**Trypanosoma cruzi Tc00.1047053506925.319, Isocitrate dehydrogenase [NADP]**

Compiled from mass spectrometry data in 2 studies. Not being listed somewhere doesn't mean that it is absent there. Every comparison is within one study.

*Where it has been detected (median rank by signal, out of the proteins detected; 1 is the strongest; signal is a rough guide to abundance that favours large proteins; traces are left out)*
- trypomastigotes [no. 150 of 3400 (1 study)]
- amastigotes [no. 190 of 4700 (1 study)]
- epimastigotes [no. 280 of 7500 (1 study)]
- cultured cells [no. 280 of 1900 (1 study)]
- cultured cells [no. 330 of 1900 (1 study)]